3-Epideoxycholic acid

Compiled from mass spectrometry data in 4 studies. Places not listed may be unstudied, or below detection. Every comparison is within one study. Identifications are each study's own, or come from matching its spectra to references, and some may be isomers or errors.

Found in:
- blood serum (Homo sapiens): 3 studies
- feces (Homo sapiens): 1 study
- urine (Homo sapiens): 1 study

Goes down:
- cholelithiasis with Liver Qi Stagnation syndrome vs healthy — serum of adults with cholelithiasis vs serum of adults — 3.3× (n=30)
- cholelithiasis with Liver-Gallbladder Damp-Heat syndrome vs healthy — serum of adults with cholelithiasis vs serum of adults — 4.7× (n=28)